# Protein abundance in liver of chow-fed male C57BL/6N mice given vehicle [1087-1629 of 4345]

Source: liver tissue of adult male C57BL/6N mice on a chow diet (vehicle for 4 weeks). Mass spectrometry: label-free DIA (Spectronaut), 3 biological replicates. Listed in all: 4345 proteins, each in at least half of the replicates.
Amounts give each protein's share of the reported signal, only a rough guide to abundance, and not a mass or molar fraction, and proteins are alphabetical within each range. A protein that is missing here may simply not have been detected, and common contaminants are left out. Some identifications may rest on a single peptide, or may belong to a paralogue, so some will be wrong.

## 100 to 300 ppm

A1cf
Aacs
Abce1
Acsm3
Ahsa1
Aimp1
Anpep
Ap2b1
Apoo
Apool
Arf5
Arpc2
Arpc5l
As3mt
Atp5mj
Atp6v0d1
Auh
Bpnt1
Ca5a
Calu
Capza1
Carhsp1
Cct5
Ccz1
Cers2
Ces1e
Cluh
Col6a2
Col6a3
Copb1
Copz1
Cotl1
Cpq
Cstb
Cyp3a25
Dnaja2
Dnajb11
Dpp3
Dync1h1
Ehd1
Eif3a
Eif3b
Eif3f
Eif4g1
Elavl1
Elob
Entpd5
Erap1
Erp29
Farsa
Fggy
Fkbp3
Fkbp4
Flad1
Flna
Foxn2
Fus
G3bp1
Gaa
Gcat
Gcsh
Gdi1
Gng5
Gphn
Gsr
Gss
H2-Q10
Hacd2
Hcrtr2
Hdhd3
Iars2
Ido2
Iigp1c
Itgb1
Lgals1
Lgmn
Lonp2
Map4
Mbl2
Mlycd
Mocos
Mocs3
Mri1
Mtdh
Nars1
Ndufb4
Ndufb9
Nipsnap3b
Nomo1
Npc2
Pdha2
Pdhx
Pdlim1
Phyhd1
Plg
Prep
Prpf39
Psmd11
Psmd12
Psmd4
Qars1
Rab10
Rab1a
Ranbp1
Rars1
Rbmxl1
Rmdn2
Sars1
Scpep1
Sdhc
Sec11a
Serpinc1
Sh3bgrl
Spcs3
Sptbn1
Sqor
Sra1
Sri
Tfg
Thnsl2
Timm9
Timmdc1
Tm7sf2
Tmco1
Tmed9
Tmem256
Tpd52l2
Twf1
Usp10
Vps13c
Vps35

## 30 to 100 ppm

Abcb10
Abcc2
Abcc6
Abhd11
Acad10
Acad12
Acp5
Acp6
Acsl6
Actn1
Actr1b
Acy1
Adh4
Adhfe1
Afg3l2
Afmid
Agpat2
Ahsg
Akr1b1
Akr1c12
Alcam
Aldh16a1
Alyref
Anxa11
Anxa2
Ap1m2
Ap2s1
Apex1
Apmap
Apoa4
Apob
Apoc3
Apoh
Arf6
Arl6ip1
Arpc1a
Arpc1b
Arpp19
Asah1
Aspg
Atad1
Atl2
Atl3
Atp1b3
Atp5if1
Atp6v1a
Atxn2l
Azgp1
B2m
Bag3
Banf1
Bcl2l13
Blmh
Blvra
Bmp2k
Bpgm
Btf3
Bzw1
Ca1
Ca14
Cap1
Capn2
Cars1
Ccdc47
Cd81
Cdc37
Cdc42
Cdv3
Ceacam1
Cenpv
Ces2c
Clic4
Clpp
Clu
Cnbp
Cnn3
Cobll1
Col14a1
Col6a1
Cope
Coq7
Coro1b
Cp
Creg1
Csde1
Cse1l
Ctnna1
Ctnnb1
Ctnnd1
Ctsa
Ctsc
Ctsf
Cttn
Cul3
Cuta
Cxadr
Cyp4a10
Cyp4f14
Cyp4f15
Cyp51a1
Czib
Dap
Dcps
Dctn2
Ddb1
Ddx1
Ddx3x
Deptor
Derl1
Des
Dhcr24
Dhcr7
Dhtkd1
Dlg1
Dnajc3
Dnm1l
Dpp7
Dpysl2
Dsp
Dynll2
Ebpl
Edf1
Efhd2
Ei24
Eif2a
Eif2s3x
Eif3d
Eif3e
Eif3h
Eif3i
Eif3k
Eif4e
Eif5
Eif6
Eloc
Eml2
Etnppl
Eva1a
Ewsr1
Fabp4
Fads1
Fads2
Fahd2a
FAM120A
Farsb
Fbl
Fcgr2
Fcgrt
Fdxr
Fermt2
Fkbp11
Flnb
Fmr1
Fxn
G6pc1
Gars1
Gart
Gda
Get3
Gfer
Ggcx
Gjb1
Glrx5
Gm2a
Gmppb
Gnai2
Gne
Gng12
Gnpnat1
Gpx4
Grn
Gsdmd
Gstm7
Gstp2
Hacd3
Hars1
Hdhd2
Hgs
Hk2
Hmga1
Hmgn5
Hnmt
Hnrnpa1
Hp
Hpgd
Hsd17b11
Hsd17b6
Hsd3b7
Hspb8
Hykk
Iars1
Idh3b
Impdh2
Irgm1
Itpa
Iyd
Kars1
Kgd4
Kif13b
L2hgdh
Lamp1
Lars1
Lima1
Lipa
Lmnb1
Lmnb2
Lpcat3
Lpp
Lrp1
Lsr
Lum
M6pr
Mal2
Man2b1
Map3k6
Marcks
Mars1
Mecr
Metap2
Mgat2
Mgll
Mia2
Mindy1
Mix23
Mlec
Mocs1
Mrc1
Mrps34
Msn
Mtco1
Mtmr10
Mtx1
Mtx2
Mycbp
Myg1
Myo1b
Myo1c
Myo6
Naga
Napa
Nat2
Naxd
Naxe
Ncln
Ndufa6
Ndufb11
Nmt1
Npepl1
Nras
Nt5c
Nucks1
Nudc
Nudcd1
Nudt12
Nup58
Nutf2
Opa1
Oplah
Osbp
Otub1
Oxsm
Pacsin2
Pctp
Pcyox1
Pcyt1a
Pdcd4
Pdcd6
Pdcd6ip
Pdlim5
Pfkl
Pgm3
Pi4ka
Picalm
Pitpnb
Plbd2
Plin2
Pmpca
Pmpcb
Pnpla8
Pnpt1
Pon2
Pon3
Ppbp
Ppcs
Ppm1b
Ppp1ca
Ppt1
Preb
Prelp
Prkag1
Prodh2
Prps1
Prpsap1
Prxl2a
Psmb5
Psmc6
Psmd14
Psmd5
Psmd9
Ptrh2
Pxmp2
Q5EBG8 Uncharacterized protein C1orf50 homolog
Q8WUR0 Protein C19orf12 homolog
Rab18
Rab5a
Rap1a
Rbp4
Rer1
Rmdn1
Rnaset2a/Rnaset2b
Rnpep
Rpl37a
Rps29
Rtn3
RTRAF
S100a10
S100a11
S100a13
S100a6
Sacm1l
Sarnp
Scarb1
Scly
Sdf2l1
Sdhd
Sec13
Sec16a
Sec22b
Sec24a
Sec24c
Sec61g
Selenoo
Sepsecs
Septin7
Serpinb6
Set
Sf3b2
Sgpl1
Shpk
Slc16a1
Slc22a1
Slc25a42
Slc26a1
Slc29a1
Slc4a1
Slc6a12
Slco2b1
Snrpb/Snrpn
Snrpd2
Snrpe
Snx2
Snx3
Soat2
Sorbs2
Spcs1
Spcs2
Sptbn2
Srp54
Srp68
Srp72
Srprb
Ssbp1
Steap4
Stoml2
Sts
Synj2bp
Taco1
Tardbp
Tfam
Thrsp
Timm10
Timm44
Timm50
Timm8b
Tln2
Tm9sf3
Tmbim6
Tmed2
Tmed4
Tmed5
Tmem109
Tmem33
Tmpo
Tpr
Tra2b
Trim28
Tsn
Txlng
Txn2
Txndc12
Txndc17
Txnrd2
U2af2
Ube2i
Ube2k
Ubfd1
Ubqln1
Uchl3
Ufc1
Ufm1
Uggt1
Ugt1a5
Ugt2b35
Upf1
Usp14
Vamp4
Vat1
Vkorc1
Vma21
Vps29
Vtn
Wars1